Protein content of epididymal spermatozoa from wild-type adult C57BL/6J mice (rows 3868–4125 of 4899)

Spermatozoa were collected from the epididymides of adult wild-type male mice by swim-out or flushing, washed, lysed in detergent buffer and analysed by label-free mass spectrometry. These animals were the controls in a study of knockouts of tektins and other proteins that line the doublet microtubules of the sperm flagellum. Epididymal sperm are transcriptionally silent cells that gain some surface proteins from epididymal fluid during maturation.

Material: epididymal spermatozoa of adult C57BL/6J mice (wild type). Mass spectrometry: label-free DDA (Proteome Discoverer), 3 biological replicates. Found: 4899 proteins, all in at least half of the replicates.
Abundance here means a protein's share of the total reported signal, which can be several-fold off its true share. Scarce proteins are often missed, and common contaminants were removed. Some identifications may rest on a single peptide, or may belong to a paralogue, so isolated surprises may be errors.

Actr10 (Actin-related protein 10): 1.8 ppm; Morn2 (MORN repeat-containing protein 2): 1.8 ppm; Atp6v1g3 (V-type proton ATPase subunit G 3): 1.8 ppm; Akap6 (A kinase anchor protein 6): 1.8 ppm; Plekhf2 (Pleckstrin homology domain-containing family F member 2): 1.8 ppm; Rabl6 (Rab-like protein 6): 1.8 ppm; Gga3 (ADP-ribosylation factor-binding protein GGA3): 1.8 ppm; Srp68 (Signal recognition particle subunit SRP68): 1.8 ppm; Mrpl22 (Large ribosomal subunit protein uL22m): 1.7 ppm; Mrpl9 (Large ribosomal subunit protein bL9m): 1.7 ppm; Bax (BCL2-associated X protein): 1.7 ppm; Dcaf11 (DDB1- and CUL4-associated factor 11): 1.7 ppm; Rpa2 (Replication protein A 32 kDa subunit): 1.7 ppm; Septin11 (Septin-11): 1.7 ppm, detected in 2 of 3; Sco2 (Protein SCO2 homolog, mitochondrial): 1.7 ppm; Prrc2c (Proline-rich coiled-coil 2C): 1.7 ppm; Slc43a1 (Large neutral amino acids transporter small subunit 3): 1.7 ppm; A930007A09Rik (RIKEN cDNA A930007A09 gene): 1.7 ppm, detected in 2 of 3; Sae1 (SUMO-activating enzyme subunit 1): 1.7 ppm; Bsdc1 (BSD domain-containing protein 1): 1.7 ppm; Serping1 (Plasma protease C1 inhibitor): 1.7 ppm; Reps1 (RalBP1-associated Eps domain-containing protein 1): 1.7 ppm; Cmas (N-acylneuraminate cytidylyltransferase): 1.7 ppm.
Dctn6 (Dynactin subunit 6): 1.7 ppm; B9d2 (B9 domain-containing protein 2): 1.7 ppm; Ak5 (Adenylate kinase 5): 1.7 ppm; Add3 (Gamma-adducin): 1.7 ppm; Bsph1 (Binder of sperm protein homolog 1): 1.7 ppm; Stx17 (Syntaxin 17): 1.7 ppm; Entpd6 (Ectonucleoside triphosphate diphosphohydrolase 6): 1.7 ppm, detected in 2 of 3; Znf142 (Zinc finger protein 142): 1.7 ppm, detected in 2 of 3; Smok3b (Sperm motility kinase 3B): 1.7 ppm; Q0VG49 (Uncharacterized protein C15orf61 homolog): 1.7 ppm; Ckap5 (Cytoskeleton associated protein 5): 1.7 ppm; Mr1 (Major histocompatibility complex class I-related protein 1): 1.7 ppm; Sts (Steryl-sulfatase): 1.7 ppm; Rbbp4 (Histone-binding protein RBBP4): 1.7 ppm; Fcho2 (FCH domain only 2): 1.7 ppm; Maea (E3 ubiquitin-protein transferase MAEA): 1.7 ppm; Smc3 (Structural maintenance of chromosomes protein 3): 1.7 ppm; Gnai3 (Guanine nucleotide-binding protein G(i) subunit alpha-3): 1.7 ppm; Nt5c2 (Cytosolic purine 5'-nucleotidase): 1.7 ppm; Klc1 (Kinesin light chain): 1.7 ppm; Atp6v1c2 (V-type proton ATPase subunit C): 1.7 ppm; Zdbf2 (Zinc finger, DBF-type containing 2): 1.7 ppm; Isg20 (Interferon-stimulated gene 20 kDa protein): 1.7 ppm.
Rit1 (Ras-like without CAAX 1): 1.7 ppm; Wasl (Actin nucleation-promoting factor WASL): 1.7 ppm; Ciapin1 (Anamorsin): 1.7 ppm; Srp72 (Signal recognition particle subunit SRP72): 1.7 ppm; Iqca1 (IQ motif containing with AAA domain 1): 1.6 ppm; Plcg2 (1-phosphatidylinositol 4,5-bisphosphate phosphodiesterase gamma-2): 1.6 ppm; Acss2 (Propionate--CoA ligase): 1.6 ppm; Acbd5 (Acyl-CoA-binding domain-containing protein 5): 1.6 ppm; Triobp (TRIO and F-actin binding protein): 1.6 ppm; Nup214 (Nuclear pore complex protein Nup214): 1.6 ppm; Hnrnph3 (Heterogeneous nuclear ribonucleoprotein H3): 1.6 ppm; Ttc9c (Tetratricopeptide repeat protein 9C): 1.6 ppm; Ppat (Amidophosphoribosyltransferase): 1.6 ppm; Ptcd3 (Small ribosomal subunit protein mS39): 1.6 ppm; Slc25a44 (Solute carrier family 25 member 44): 1.6 ppm; Pcolce (Procollagen C-endopeptidase enhancer protein): 1.6 ppm; Cyth2 (Cytohesin-2): 1.6 ppm; D17h6s53e (Uncharacterized protein C6orf47 homolog): 1.6 ppm; Mta2 (Metastasis-associated protein MTA2): 1.6 ppm; Aak1 (AP2-associated protein kinase 1): 1.6 ppm; Larp1 (La ribonucleoprotein 1, translational regulator): 1.6 ppm; Smad4 (Mothers against decapentaplegic homolog 4): 1.6 ppm; Pbxip1 (Pre-B-cell leukemia transcription factor-interacting protein 1): 1.6 ppm.
Fam98a (Protein FAM98A): 1.6 ppm; Tnpo3 (Transportin-3): 1.6 ppm; Tmdd1 (Transmembrane and death domain 1): 1.6 ppm; Fads3 (Fatty acid desaturase 3): 1.6 ppm; Tubb1 (Tubulin beta-1 chain): 1.6 ppm; Cfhr4 (Complement factor H-related 4): 1.6 ppm; Emc4 (ER membrane protein complex subunit 4): 1.6 ppm; Ugdh (UDP-glucose 6-dehydrogenase): 1.6 ppm; Kiaa2013 (Uncharacterized protein KIAA2013): 1.6 ppm; Mrpl38 (Large ribosomal subunit protein mL38): 1.6 ppm; A1cf (APOBEC1 complementation factor): 1.6 ppm, detected in 2 of 3; Gck (Hexokinase-4): 1.6 ppm; Vamp2 (Vesicle-associated membrane protein 2): 1.6 ppm; Lamtor3 (Ragulator complex protein LAMTOR3): 1.6 ppm; Dnajc5g (DnaJ heat shock protein family (Hsp40) member C5 gamma): 1.6 ppm; Parva (Alpha-parvin): 1.6 ppm, detected in 2 of 3; Cdk5rap3 (CDK5 regulatory subunit-associated protein 3): 1.6 ppm; Nup160 (Nuclear pore complex protein Nup160): 1.6 ppm; Rnaset2b (Ribonuclease T2B): 1.6 ppm; Ptgr3 (Prostaglandin reductase-3): 1.6 ppm; Mrpl17 (Large ribosomal subunit protein bL17m): 1.6 ppm; Wls (Protein wntless homolog): 1.6 ppm; Bpnt2 (Golgi-resident adenosine 3',5'-bisphosphate 3'-phosphatase): 1.6 ppm.
Osbpl10 (Oxysterol-binding protein-related protein 10): 1.6 ppm; Nudt21 (Cleavage and polyadenylation specificity factor subunit 5): 1.6 ppm; Stk4 (Serine/threonine-protein kinase 4): 1.5 ppm; F12 (Coagulation factor XII): 1.5 ppm; Acot8 (Acyl-coenzyme A thioesterase 8): 1.5 ppm; Mrpl11 (Large ribosomal subunit protein uL11m): 1.5 ppm; Sec11c (Signal peptidase complex catalytic subunit SEC11): 1.5 ppm; Yme1l1 (ATP-dependent zinc metalloprotease YME1L1): 1.5 ppm; Arhgef7 (Rho guanine nucleotide exchange factor 7): 1.5 ppm; Fam170b (Protein FAM170B): 1.5 ppm; Defb10 (Beta-defensin 10): 1.5 ppm; Ky (Kyphoscoliosis peptidase): 1.5 ppm; Golga7 (Golgin subfamily A member 7): 1.5 ppm; Ccdc186 (Coiled-coil domain-containing protein 186): 1.5 ppm; Mroh7 (Maestro heat-like repeat-containing protein family member 7): 1.5 ppm; Zfyve21 (Zinc finger, FYVE domain containing 21): 1.5 ppm; Hectd3 (E3 ubiquitin-protein ligase HECTD3): 1.5 ppm; Nolc1 (Nucleolar and coiled-body phosphoprotein 1): 1.5 ppm; Agrn (Agrin): 1.5 ppm; Rab3ip (RAB3A interacting protein): 1.5 ppm; Rab24 (RAB24, member RAS oncogene family): 1.5 ppm, detected in 2 of 3; Swap70 (Switch-associated protein 70): 1.5 ppm; Tarbp2 (RISC-loading complex subunit TARBP2): 1.5 ppm.
Nfkbib (NF-kappa-B inhibitor beta): 1.5 ppm; Agr2 (Anterior gradient protein 2 homolog): 1.5 ppm; Siae (Sialate O-acetylesterase): 1.5 ppm; Paxx (Protein PAXX): 1.5 ppm; Apoc1 (Apolipoprotein C-I): 1.5 ppm; Actl9 (Actin-like protein 9): 1.5 ppm; Slc1a5 (Amino acid transporter): 1.5 ppm; F8a1 (40-kDa huntingtin-associated protein): 1.5 ppm; Tma7 (Translation machinery-associated protein 7): 1.5 ppm; Ap3s1 (AP-3 complex subunit sigma-1): 1.5 ppm; Hspg2 (Perlecan (heparan sulfate proteoglycan 2)): 1.5 ppm; Snx30 (Sorting nexin-30): 1.5 ppm; Sfrp1 (Secreted frizzled-related protein 1): 1.5 ppm; Osbpl6 (Oxysterol-binding protein): 1.5 ppm, detected in 2 of 3; Edc4 (Enhancer of mRNA-decapping protein 4): 1.5 ppm; Cftr (Cystic fibrosis transmembrane conductance regulator): 1.5 ppm; Fut8 (Alpha-(1,6)-fucosyltransferase): 1.5 ppm; Ybx3 (Y-box-binding protein 3): 1.5 ppm; Gm45521 (Predicted gene 45521): 1.5 ppm; Prpf40a (Pre-mRNA processing factor 40A): 1.5 ppm; App (Amyloid-beta A4 protein): 1.5 ppm; Coa7 (Cytochrome c oxidase assembly factor 7): 1.5 ppm; S100a4 (S100 calcium binding protein A4): 1.5 ppm.
Spata31d1b (Spermatogenesis associated 31 subfamily D, member 1B): 1.5 ppm; Thyn1 (Thymocyte nuclear protein 1): 1.5 ppm; Cep72 (Centrosomal protein 72): 1.5 ppm; Hace1 (E3 ubiquitin-protein ligase HACE1): 1.5 ppm; Gorasp1 (Golgi reassembly-stacking protein 1): 1.4 ppm; Irgq (Immunity-related GTPase family Q protein): 1.4 ppm; Dgat1 (Diacylglycerol O-acyltransferase 1): 1.4 ppm; Renbp (N-acylglucosamine 2-epimerase): 1.4 ppm; Stx8 (Syntaxin-8): 1.4 ppm; Fscn1 (Fascin): 1.4 ppm; Dynlrb1 (Dynein light chain roadblock): 1.4 ppm; Marchf1 (Membrane associated ring-CH-type finger 1): 1.4 ppm; Trip11 (Thyroid hormone receptor interactor 11): 1.4 ppm; Them6 (Protein THEM6): 1.4 ppm; Slc35b2 (Adenosine 3'-phospho 5'-phosphosulfate transporter 1): 1.4 ppm; Pxn (Paxillin): 1.4 ppm; Mrps22 (Small ribosomal subunit protein mS22): 1.4 ppm; Vps33b (Vacuolar protein sorting-associated protein 33B): 1.4 ppm; Erg28 (Ergosterol biosynthetic protein 28 homolog): 1.4 ppm; Hip1 (Huntingtin interacting protein 1): 1.4 ppm; Rhoq (Ras homolog family member Q): 1.4 ppm, detected in 2 of 3; Dydc1 (DPY30 domain-containing protein 1): 1.4 ppm; Gyg1 (glycogenin glucosyltransferase): 1.4 ppm.
Gcc2 (GRIP and coiled-coil domain-containing protein 2): 1.4 ppm; Fubp3 (Far upstream element (FUSE) binding protein 3): 1.4 ppm; Ddx21 (Nucleolar RNA helicase 2): 1.4 ppm; Uprt (Uracil phosphoribosyltransferase homolog): 1.4 ppm; Ikbkg (Inhibitor of kappaB kinase gamma): 1.4 ppm; Bcl2l13 (Bcl-2-like protein 13): 1.4 ppm; Bin2 (Bridging integrator 2): 1.4 ppm; Vwa3a (von Willebrand factor A domain containing 3A): 1.4 ppm; Scyl2 (SCY1-like protein 2): 1.4 ppm; Q9CYI0 (Protein Njmu-R1): 1.4 ppm; Gtpbp2 (GTP-binding protein 2): 1.4 ppm; Tor3a (Torsin-3A): 1.4 ppm; Bckdhb (2-oxoisovalerate dehydrogenase subunit beta, mitochondrial): 1.4 ppm; Pigo (GPI ethanolamine phosphate transferase 3): 1.4 ppm; Srp19 (Signal recognition particle 19 kDa protein): 1.4 ppm, detected in 2 of 3; Tango2 (Transport and Golgi organization 2 homolog): 1.4 ppm; Cc2d2b (Coiled-coil and C2 domain containing 2B): 1.4 ppm; Defb37 (Beta-defensin 37): 1.4 ppm, detected in 2 of 3; Fam234a (Protein FAM234A): 1.4 ppm; Ube2g2 (Ubiquitin-conjugating enzyme E2G 2): 1.3 ppm; Usp2 (Ubiquitin carboxyl-terminal hydrolase 2): 1.3 ppm; Ubtd1 (Ubiquitin domain-containing protein 1): 1.3 ppm; Pecr (Peroxisomal trans-2-enoyl-CoA reductase): 1.3 ppm.
Dppa5a (Developmental pluripotency-associated protein 5A): 1.3 ppm; Edf1 (Endothelial differentiation-related factor 1): 1.3 ppm; Sdhaf4 (Succinate dehydrogenase assembly factor 4, mitochondrial): 1.3 ppm; Oard1 (ADP-ribose glycohydrolase OARD1): 1.3 ppm; 1700006A11Rik (1700006A11Rik protein): 1.3 ppm; Abcf3 (ATP-binding cassette sub-family F member 3): 1.3 ppm; Tmed1 (Transmembrane emp24 domain-containing protein 1): 1.3 ppm; Pgf (Placenta growth factor): 1.3 ppm, detected in 2 of 3; Dohh (Deoxyhypusine hydroxylase/monooxygenase): 1.3 ppm; Fgfr1op2 (FGFR1 oncogene partner 2 homolog): 1.3 ppm; Ldah (Lipid droplet-associated hydrolase): 1.3 ppm; Palld (Palladin, cytoskeletal associated protein): 1.3 ppm; Slc4a2 (Anion exchange protein): 1.3 ppm; Mrpl15 (Large ribosomal subunit protein uL15m): 1.3 ppm; Ndufaf3 (NADH dehydrogenase [ubiquinone] 1 alpha subcomplex assembly factor 3): 1.3 ppm; Tars3 (Threonine--tRNA ligase 2, cytoplasmic): 1.3 ppm; Jtb (Protein JTB): 1.3 ppm, detected in 2 of 3; Crip3 (Cysteine-rich protein 3): 1.3 ppm; Dnajb14 (DnaJ homolog subfamily B member 14): 1.3 ppm; Epm2aip1 (EPM2A-interacting protein 1): 1.3 ppm; Ubl3 (Ubiquitin-like protein 3): 1.3 ppm; Mettl15 (12S rRNA N(4)-cytidine methyltransferase METTL15): 1.3 ppm; Slc38a2 (Sodium-coupled neutral amino acid symporter 2): 1.3 ppm, detected in 2 of 3.
Zfand1 (Zinc finger, AN1-type domain 1): 1.3 ppm; Dst (Dystonin): 1.3 ppm; Rimoc1 (RAB7A-interacting MON1-CCZ1 complex subunit 1): 1.3 ppm; Steap2 (Six transmembrane epithelial antigen of prostate 2): 1.3 ppm; Ctsa (Carboxypeptidase): 1.3 ppm; Lsm3 (U6 snRNA-associated Sm-like protein LSm3): 1.3 ppm; Pla2g12b (Phospholipase A2, group XIIB): 1.3 ppm; Scai (Protein SCAI): 1.3 ppm; Alg3 (ALG3 alpha-1,3- mannosyltransferase): 1.3 ppm; Ankrd60 (Ankyrin repeat domain 60): 1.3 ppm; Gbp2 (Guanylate-binding protein 2): 1.3 ppm; Pierce2 (MCG58812, isoform CRA_b): 1.3 ppm; Nek7 (Serine/threonine-protein kinase Nek7): 1.3 ppm, detected in 2 of 3; Dynlt3 (Dynein light chain Tctex-type 3): 1.3 ppm, detected in 2 of 3; Tubg1 (Tubulin gamma-1 chain): 1.3 ppm; Pp2d1 (Protein phosphatase 2C-like domain-containing protein 1): 1.3 ppm, detected in 2 of 3; Pabpc4 (Polyadenylate-binding protein): 1.3 ppm; Stambp (STAM-binding protein): 1.3 ppm; Chmp1a (Charged multivesicular body protein 1a): 1.3 ppm; Cerk (Ceramide kinase): 1.3 ppm; Tyw1 (S-adenosyl-L-methionine-dependent tRNA 4-demethylwyosine synthase TYW1): 1.3 ppm; Tmem95 (Sperm-egg fusion protein TMEM95): 1.3 ppm, detected in 2 of 3; Mrps27 (Small ribosomal subunit protein mS27): 1.3 ppm.
Cnot9 (CCR4-NOT transcription complex subunit 9): 1.3 ppm; Exoc1 (Exocyst complex component 1): 1.3 ppm, detected in 2 of 3; Ambp (Protein AMBP): 1.3 ppm; Yod1 (Ubiquitin thioesterase OTU1): 1.3 ppm; Arl8a (ADP-ribosylation factor-like protein 8A): 1.2 ppm; Ms4a13 (Membrane-spanning 4-domains subfamily A member 13): 1.2 ppm; Smurf1 (E3 ubiquitin-protein ligase SMURF1): 1.2 ppm; Atp6v1f (V-type proton ATPase subunit F): 1.2 ppm; Fmr1nb (Fmr1 neighbor): 1.2 ppm; Enpp1 (Ectonucleotide pyrophosphatase/phosphodiesterase family member 1): 1.2 ppm; Pfdn1 (Prefoldin subunit 1): 1.2 ppm; Sik3 (Serine/threonine-protein kinase SIK3): 1.2 ppm; Elmo1 (Engulfment and cell motility protein 1): 1.2 ppm; Atp6ap2 (Renin receptor): 1.2 ppm; Qpct (Glutaminyl-peptide cyclotransferase): 1.2 ppm; Gnao1 (Guanine nucleotide-binding protein G(o) subunit alpha): 1.2 ppm; Paqr9 (Membrane progesterone receptor epsilon): 1.2 ppm; Pigg (GPI ethanolamine phosphate transferase 2): 1.2 ppm; Ppfibp2 (PTPRF interacting protein, binding protein 2 (liprin beta 2)): 1.2 ppm; Cabcoco1 (Ciliary associated calcium binding coiled-coil 1): 1.2 ppm; Mrps34 (Small ribosomal subunit protein mS34): 1.2 ppm; Ago4 (Protein argonaute-4): 1.2 ppm; U2af2 (Splicing factor U2AF 65 kDa subunit): 1.2 ppm.
Dgka (Diacylglycerol kinase alpha): 1.2 ppm; Slc44a1 (Choline transporter-like protein): 1.2 ppm; Ptrh1 (Probable peptidyl-tRNA hydrolase): 1.2 ppm; Pdik1l (non-specific serine/threonine protein kinase): 1.2 ppm; Nup43 (Nucleoporin Nup43): 1.2 ppm.